== Phosphatidylinositol-3,5-bisphosphate 3-phosphatase (mtm), Drosophila melanogaster ==

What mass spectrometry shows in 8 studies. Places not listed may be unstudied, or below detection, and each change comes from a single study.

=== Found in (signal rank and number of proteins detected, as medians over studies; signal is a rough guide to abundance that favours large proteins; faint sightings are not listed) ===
midgut [rank 1200 of 1900 (2 studies, 930 to 1400)]
prepupa [rank 2200 of 6900 (1 study)]
head [rank 2500 of 5300 (3 studies, 2300 to 2900)]
larva [rank 2600 of 5100 (2 studies, 2100 to 3100)]
testis [rank 3000 of 5700 (1 study)]